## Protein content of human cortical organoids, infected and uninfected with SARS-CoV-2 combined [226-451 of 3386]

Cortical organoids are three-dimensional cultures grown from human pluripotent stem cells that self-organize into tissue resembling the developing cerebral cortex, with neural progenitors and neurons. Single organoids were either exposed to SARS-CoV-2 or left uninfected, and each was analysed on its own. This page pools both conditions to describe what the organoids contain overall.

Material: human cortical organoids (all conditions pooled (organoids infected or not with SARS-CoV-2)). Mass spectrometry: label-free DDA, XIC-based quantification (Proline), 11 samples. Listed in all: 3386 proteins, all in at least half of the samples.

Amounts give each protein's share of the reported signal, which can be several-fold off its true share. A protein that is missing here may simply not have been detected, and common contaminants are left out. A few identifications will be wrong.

rank	gene	accession	protein	amount (%)
226	PAFAH1B1	P43034	Platelet-activating factor acetylhydrolase IB subunit beta	0.086
227	RPL7	P18124	Large ribosomal subunit protein uL30	0.086
228	PCBP1	Q15365	Poly(rC)-binding protein 1	0.086
229	SNRNP200	O75643	U5 small nuclear ribonucleoprotein 200 kDa helicase	0.085
230	ACTN4	O43707	Alpha-actinin-4	0.085
231	PEBP1	P30086	Phosphatidylethanolamine-binding protein 1	0.084
232	USP5	P45974	Ubiquitin carboxyl-terminal hydrolase 5	0.084
233	DBN1	Q16643	Drebrin	0.084
234	MTHFD1	P11586	C-1-tetrahydrofolate synthase, cytoplasmic	0.084
235	CTNNB1	P35222	Catenin beta-1	0.083
236	RPL6	Q02878	Large ribosomal subunit protein eL6	0.083
237	RPS8	P62241	Small ribosomal subunit protein eS8	0.083
238	KHSRP	Q92945	Far upstream element-binding protein 2	0.083
239	CLIC1	O00299	Chloride intracellular channel protein 1	0.082
240	SRSF1	Q07955	Serine/arginine-rich splicing factor 1	0.081
241	SET	Q01105	Protein SET	0.081
242	H3-3A	P84243	Histone H3.3	0.081
243	ACTR3	P61158	Actin-related protein 3	0.08
244	NES	P48681	Nestin	0.079
245	ST13	P50502	Hsc70-interacting protein	0.079
246	AP2M1	Q96CW1	AP-2 complex subunit mu	0.079
247	DDX3X	O00571	ATP-dependent RNA helicase DDX3X	0.078
248	PFN1	P07737	Profilin-1	0.077
249	PABPC1	P11940	Polyadenylate-binding protein 1	0.077
250	UBA2	Q9UBT2	SUMO-activating enzyme subunit 2	0.077
251	TUBB2A	Q13885	Tubulin beta-2A chain	0.077
252	HNRNPH1	P31943	Heterogeneous nuclear ribonucleoprotein H	0.076
253	TALDO1	P37837	Transaldolase	0.076
254	VAT1L	Q9HCJ6	Synaptic vesicle membrane protein VAT-1 homolog-like	0.076
255	HNRNPA0	Q13151	Heterogeneous nuclear ribonucleoprotein A0	0.076
256	SF3B1	O75533	Splicing factor 3B subunit 1	0.075
257	CTSD	P07339	Cathepsin D	0.075
258	ALDH9A1	P49189	4-trimethylaminobutyraldehyde dehydrogenase	0.075
259	ACOT7	O00154	Cytosolic acyl coenzyme A thioester hydrolase	0.074
260	RTN4	Q9NQC3	Reticulon-4	0.074
261	WDR1	O75083	WD repeat-containing protein 1	0.074
262	SCRN1	Q12765	Secernin-1	0.074
263	APMAP	Q9HDC9	Adipocyte plasma membrane-associated protein	0.073
264	PTBP2	Q9UKA9	Polypyrimidine tract-binding protein 2	0.073
265	ACLY	P53396	ATP-citrate synthase	0.073
266	DDX6	P26196	Probable ATP-dependent RNA helicase DDX6	0.073
267	LMNA	P02545	Prelamin-A/C	0.073
268	ACTB	P60709	Actin, cytoplasmic 1	0.072
269	YWHAB	P31946	14-3-3 protein beta/alpha	0.072
270	RARS1	P54136	Arginine--tRNA ligase, cytoplasmic	0.072
271	TARDBP	Q13148	TAR DNA-binding protein 43	0.072
272	KLC1	Q07866	Kinesin light chain 1	0.072
273	RDX	P35241	Radixin	0.072
274	SLC3A2	P08195	Amino acid transporter heavy chain SLC3A2	0.071
275	H3-7	Q5TEC6	Histone H3-7	0.071
276	DDX5	P17844	Probable ATP-dependent RNA helicase DDX5	0.071
277	CORO1C	Q9ULV4	Coronin-1C	0.071
278	RUFY3	Q7L099	Protein RUFY3	0.07
279	COPB2	P35606	Coatomer subunit beta'	0.07
280	NNT	Q13423	NAD(P) transhydrogenase, mitochondrial	0.07
281	DLD	P09622	Dihydrolipoyl dehydrogenase, mitochondrial	0.07
282	TARS1	P26639	Threonine--tRNA ligase 1, cytoplasmic	0.07
283	UQCRC2	P22695	Cytochrome b-c1 complex subunit 2, mitochondrial	0.07
284	SLC25A11	Q02978	Mitochondrial 2-oxoglutarate/malate carrier protein	0.07
285	COPB1	P53618	Coatomer subunit beta	0.07
286	RAB7A	P51149	Ras-related protein Rab-7a	0.07
287	FABP7	O15540	Fatty acid-binding protein, brain	0.069
288	PRDX4	Q13162	Peroxiredoxin-4	0.069
289	AP2B1	P63010	AP-2 complex subunit beta	0.069
290	MCM7	P33993	DNA replication licensing factor MCM7	0.069
291	GNB1	P62873	Guanine nucleotide-binding protein G(I)/G(S)/G(T) subunit beta-1	0.069
292	ACO1	P21399	Cytoplasmic aconitate hydratase	0.069
293	RPS9	P46781	Small ribosomal subunit protein uS4	0.069
294	AKR1A1	P14550	Aldo-keto reductase family 1 member A1	0.068
295	SRSF2	Q01130	Serine/arginine-rich splicing factor 2	0.068
296	PCBP2	Q15366	Poly(rC)-binding protein 2	0.068
297	HADHB	P55084	Trifunctional enzyme subunit beta, mitochondrial	0.067
298	DDAH2	O95865	Putative hydrolase DDAH2	0.067
299	ATXN10	Q9UBB4	Ataxin-10	0.067
300	FARSB	Q9NSD9	Phenylalanine--tRNA ligase beta subunit	0.067
301	HNRNPUL2	Q1KMD3	Heterogeneous nuclear ribonucleoprotein U-like protein 2	0.067
302	PSMC1	P62191	26S proteasome regulatory subunit 4	0.067
303	NCAM1	P13591	Neural cell adhesion molecule 1	0.066
304	KHDRBS1	Q07666	KH domain-containing, RNA-binding, signal transduction-associated protein 1	0.066
305	AP2A1	O95782	AP-2 complex subunit alpha-1	0.066
306	CYB5R3	P00387	NADH-cytochrome b5 reductase 3	0.065
307	OLA1	Q9NTK5	Obg-like ATPase 1	0.065
308	PFKL	P17858	ATP-dependent 6-phosphofructokinase, liver type	0.065
309	UGDH	O60701	UDP-glucose 6-dehydrogenase	0.065
310	HUWE1	Q7Z6Z7	E3 ubiquitin-protein ligase HUWE1	0.065
311	GNAI2	P04899	Guanine nucleotide-binding protein G(i) subunit alpha-2	0.065
312	ADD1	P35611	Alpha-adducin	0.065
313	NDUFS1	P28331	NADH-ubiquinone oxidoreductase 75 kDa subunit, mitochondrial	0.064
314	PPA1	Q15181	Inorganic pyrophosphatase	0.064
315	CAPZB	P47756	F-actin-capping protein subunit beta	0.064
316	ACTR2	P61160	Actin-related protein 2	0.064
317	ARPC2	O15144	Actin-related protein 2/3 complex subunit 2	0.064
318	PSMA6	P60900	Proteasome subunit alpha type-6	0.064
319	PSMC4	P43686	26S proteasome regulatory subunit 6B	0.064
320	PTBP1	P26599	Polypyrimidine tract-binding protein 1	0.063
321	HSPH1	Q92598	Heat shock protein 105 kDa	0.063
322	PRPF19	Q9UMS4	Pre-mRNA-processing factor 19	0.063
323	PSMD7	P51665	26S proteasome non-ATPase regulatory subunit 7	0.063
324	SEPTIN3	Q9UH03	Neuronal-specific septin-3	0.063
325	RPS7	P62081	Small ribosomal subunit protein eS7	0.063
326	PSMD6	Q15008	26S proteasome non-ATPase regulatory subunit 6	0.063
327	RBMX	P38159	RNA-binding motif protein, X chromosome	0.062
328	DNM1L	O00429	Dynamin-1-like protein	0.062
329	TOP2B	Q02880	DNA topoisomerase 2-beta	0.062
330	NUDC	Q9Y266	Nuclear migration protein nudC	0.062
331	U2AF2	P26368	Splicing factor U2AF 65 kDa subunit	0.062
332	SEPTIN7	Q16181	Septin-7	0.062
333	ESD	P10768	S-formylglutathione hydrolase	0.062
334	NOP56	O00567	Nucleolar protein 56	0.062
335	MYEF2	Q9P2K5	Myelin expression factor 2	0.061
336	EFTUD2	Q15029	116 kDa U5 small nuclear ribonucleoprotein component	0.061
337	PSMC5	P62195	26S proteasome regulatory subunit 8	0.061
338	SNRNP70	P08621	U1 small nuclear ribonucleoprotein 70 kDa	0.061
339	EEF1A2	Q05639	Elongation factor 1-alpha 2	0.06
340	H1-0	P07305	Histone H1.0	0.06
341	LRPPRC	P42704	Leucine-rich PPR motif-containing protein, mitochondrial	0.06
342	PSMC6	P62333	26S proteasome regulatory subunit 10B	0.06
343	HACD3	Q9P035	Very-long-chain (3R)-3-hydroxyacyl-CoA dehydratase 3	0.06
344	GART	P22102	Trifunctional purine biosynthetic protein adenosine-3	0.06
345	SRSF7	Q16629	Serine/arginine-rich splicing factor 7	0.06
346	PGM1	P36871	Phosphoglucomutase-1	0.059
347	PSPC1	Q8WXF1	Paraspeckle component 1	0.059
348	NCKAP1	Q9Y2A7	Nck-associated protein 1	0.059
349	SND1	Q7KZF4	Staphylococcal nuclease domain-containing protein 1	0.058
350	EIF2S3	P41091	Eukaryotic translation initiation factor 2 subunit 3	0.058
351	TNPO1	Q92973	Transportin-1	0.058
352	H3C15	Q71DI3	Histone H3.2	0.058
353	EIF3L	Q9Y262	Eukaryotic translation initiation factor 3 subunit L	0.058
354	PCYOX1	Q9UHG3	Prenylcysteine oxidase 1	0.058
355	EIF4G2	P78344	Eukaryotic translation initiation factor 4 gamma 2	0.058
356	ELAVL1	Q15717	ELAV-like protein 1	0.057
357	VDAC3	Q9Y277	Non-selective voltage-gated ion channel VDAC3	0.057
358	PSMC2	P35998	26S proteasome regulatory subunit 7	0.057
359	TXNRD1	Q16881	Thioredoxin reductase 1, cytoplasmic	0.057
360	FH	P07954	Fumarate hydratase, mitochondrial	0.057
361	PDCD6IP	Q8WUM4	Programmed cell death 6-interacting protein	0.057
362	RPL5	P46777	Large ribosomal subunit protein uL18	0.057
363	QARS1	P47897	Glutamine--tRNA ligase	0.057
364	SEPTIN2	Q15019	Septin-2	0.057
365	IMPDH2	P12268	Inosine-5'-monophosphate dehydrogenase 2	0.056
366	CUL3	Q13618	Cullin-3	0.056
367	RALY	Q9UKM9	RNA-binding protein Raly	0.056
368	VCL	P18206	Vinculin	0.056
369	CPNE3	O75131	Copine-3	0.056
370	RBM14	Q96PK6	RNA-binding protein 14	0.056
371	SLC25A1	P53007	Tricarboxylate transport protein, mitochondrial	0.056
372	KIF5B	P33176	Kinesin-1 heavy chain	0.056
373	HMGB1	P09429	High mobility group protein B1	0.056
374	MIF	P14174	Macrophage migration inhibitory factor	0.056
375	ARPC1A	Q92747	Actin-related protein 2/3 complex subunit 1A	0.056
376	ECI1	P42126	Enoyl-CoA delta isomerase 1, mitochondrial	0.056
377	DDB1	Q16531	DNA damage-binding protein 1	0.055
378	AP2A2	O94973	AP-2 complex subunit alpha-2	0.055
379	COPA	P53621	Coatomer subunit alpha	0.055
380	GRHPR	Q9UBQ7	Glyoxylate reductase/hydroxypyruvate reductase	0.055
381	PSMA1	P25786	Proteasome subunit alpha type-1	0.055
382	RPA1	P27694	Replication protein A 70 kDa DNA-binding subunit	0.055
383	RPL15	P61313	Large ribosomal subunit protein eL15	0.055
384	PSMA7	O14818	Proteasome subunit alpha type-7	0.055
385	EPRS1	P07814	Bifunctional glutamate/proline--tRNA ligase	0.055
386	RO60	P10155	RNA-binding protein RO60	0.054
387	ATP5PB	P24539	ATP synthase peripheral stalk subunit b, mitochondrial	0.054
388	UQCRC1	P31930	Cytochrome b-c1 complex subunit 1, mitochondrial	0.054
389	KARS1	Q15046	Lysine--tRNA ligase	0.053
390	GLO1	Q04760	Lactoylglutathione lyase	0.053
391	PRMT5	O14744	Protein arginine N-methyltransferase 5	0.053
392	GAP43	P17677	Neuromodulin	0.053
393	API5	Q9BZZ5	Apoptosis inhibitor 5	0.053
394	H2AZ1	P0C0S5	Histone H2A.Z	0.053
395	HNRNPUL1	Q9BUJ2	Heterogeneous nuclear ribonucleoprotein U-like protein 1	0.053
396	MAPK1	P28482	Mitogen-activated protein kinase 1	0.053
397	IGF2BP3	O00425	Insulin-like growth factor 2 mRNA-binding protein 3	0.053
398	DCTN2	Q13561	Dynactin subunit 2	0.052
399	EEF1D	P29692	Elongation factor 1-delta	0.052
400	LRRC47	Q8N1G4	Leucine-rich repeat-containing protein 47	0.052
401	LARS1	Q9P2J5	Leucine--tRNA ligase, cytoplasmic	0.052
402	ABAT	P80404	4-aminobutyrate aminotransferase, mitochondrial	0.052
403	DYNC1LI1	Q9Y6G9	Cytoplasmic dynein 1 light intermediate chain 1	0.052
404	DLST	P36957	Dihydrolipoyllysine-residue succinyltransferase component of 2-oxoglutarate dehydrogenase complex, mitochondrial	0.051
405	RAB14	P61106	Ras-related protein Rab-14	0.051
406	EIF3B	P55884	Eukaryotic translation initiation factor 3 subunit B	0.051
407	RRM1	P23921	Ribonucleoside-diphosphate reductase large subunit	0.051
408	RPS6	P62753	Small ribosomal subunit protein eS6	0.051
409	PSMA5	P28066	Proteasome subunit alpha type-5	0.05
410	DCLK1	O15075	Serine/threonine-protein kinase DCLK1	0.05
411	ATP1A3	P13637	Sodium/potassium-transporting ATPase subunit alpha-3	0.05
412	ETFA	P13804	Electron transfer flavoprotein subunit alpha, mitochondrial	0.05
413	EIF2S1	P05198	Eukaryotic translation initiation factor 2 subunit 1	0.05
414	ALDOC	P09972	Fructose-bisphosphate aldolase C	0.05
415	SF3B3	Q15393	Splicing factor 3B subunit 3	0.05
416	SFXN1	Q9H9B4	Sideroflexin-1	0.05
417	MCM6	Q14566	DNA replication licensing factor MCM6	0.049
418	GNAS	P63092	Guanine nucleotide-binding protein G(s) subunit alpha isoforms short	0.049
419	RPL9	P32969	Large ribosomal subunit protein uL6	0.049
420	RPL10A	P62906	Large ribosomal subunit protein uL1	0.049
421	P4HA1	P13674	Prolyl 4-hydroxylase subunit alpha-1	0.049
422	RPS18	P62269	Small ribosomal subunit protein uS13	0.049
423	PRDX3	P30048	Thioredoxin-dependent peroxide reductase, mitochondrial	0.049
424	HYOU1	Q9Y4L1	Hypoxia up-regulated protein 1	0.049
425	NAP1L4	Q99733	Nucleosome assembly protein 1-like 4	0.049
426	CLU	P10909	Clusterin	0.049
427	PDXDC1	Q6P996	Pyridoxal-dependent decarboxylase domain-containing protein 1	0.048
428	AP1G1	O43747	AP-1 complex subunit gamma-1	0.048
429	RPL13A	P40429	Large ribosomal subunit protein uL13	0.048
430	RPL13	P26373	Large ribosomal subunit protein eL13	0.048
431	SEPTIN9	Q9UHD8	Septin-9	0.048
432	PLS3	P13797	Plastin-3	0.048
433	SSRP1	Q08945	FACT complex subunit SSRP1	0.048
434	HADH	Q16836	Hydroxyacyl-coenzyme A dehydrogenase, mitochondrial	0.048
435	GLOD4	Q9HC38	Glyoxalase domain-containing protein 4	0.048
436	PSMD8	P48556	26S proteasome non-ATPase regulatory subunit 8	0.047
437	IGF2BP2	Q9Y6M1	Insulin-like growth factor 2 mRNA-binding protein 2	0.047
438	STOML2	Q9UJZ1	Stomatin-like protein 2, mitochondrial	0.047
439	GMPS	P49915	GMP synthase [glutamine-hydrolyzing]	0.047
440	PDHB	P11177	Pyruvate dehydrogenase E1 component subunit beta, mitochondrial	0.047
441	PGLS	O95336	6-phosphogluconolactonase	0.047
442	PUF60	Q9UHX1	Poly(U)-binding-splicing factor PUF60	0.046
443	NAP1L1	P55209	Nucleosome assembly protein 1-like 1	0.046
444	FDPS	P14324	Farnesyl pyrophosphate synthase	0.046
445	PDHA1	P08559	Pyruvate dehydrogenase E1 component subunit alpha, somatic form, mitochondrial	0.046
446	EIF5A	P63241	Eukaryotic translation initiation factor 5A-1	0.046
447	GGH	Q92820	Gamma-glutamyl hydrolase	0.046
448	RPL28	P46779	Large ribosomal subunit protein eL28	0.046
449	BLMH	Q13867	Bleomycin hydrolase	0.045
450	MCM5	P33992	DNA replication licensing factor MCM5	0.045
451	NASP	P49321	Nuclear autoantigenic sperm protein	0.045